**CHCHD6 – Coiled-coil-helix-coiled-coil-helix domain containing 6, Sus scrofa**

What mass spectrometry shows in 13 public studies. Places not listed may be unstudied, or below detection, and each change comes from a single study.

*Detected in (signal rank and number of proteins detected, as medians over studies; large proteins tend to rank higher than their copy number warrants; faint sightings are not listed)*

- cecum [rank 560 of 3500 (1 study)]
- distal colon [rank 590 of 3200 (1 study)]
- jejunum [rank 650 of 3500 (1 study)]
- proximal colon [rank 700 of 3500 (1 study)]
- heart [rank 620 of 2400 (1 study)]
- caudate nucleus [rank 1200 of 5100 (1 study)]
- duodenum [rank 1100 of 3500 (1 study)]
- stomach pylorus [rank 1100 of 3000 (1 study)]
- ileum [rank 1300 of 3300 (1 study)]
- sperm [rank 960 of 1700 (1 study)]
- sperm [rank 990 of 1800 (1 study)]
- liver [rank 1900 of 5600 (1 study)]
- cerebral cortex [rank 1900 of 4600 (1 study)]
- pancreatic ductal organoids [rank 2600 of 8300 (1 study)]
- anterior pituitary cells [rank 2400 of 6400 (1 study)]
- pancreas [rank 2600 of 6500 (2 studies, 2400 to 2700)]
- endometrium [rank 2600 of 5100 (1 study)]
- longissimus dorsi muscle [rank 2800 of 5100 (1 study)]
- lung [rank 2600 of 4600 (1 study)]

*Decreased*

- longissimus dorsi muscle of large-body Lijiang pigs; 6 months vs 0 months old, large-body Lijiang pigs: 2.1x (n=3)
- longissimus dorsi muscle of small-body Lijiang pigs; 6 months vs 0 months old, small-body Lijiang pigs: 1.6x (n=3)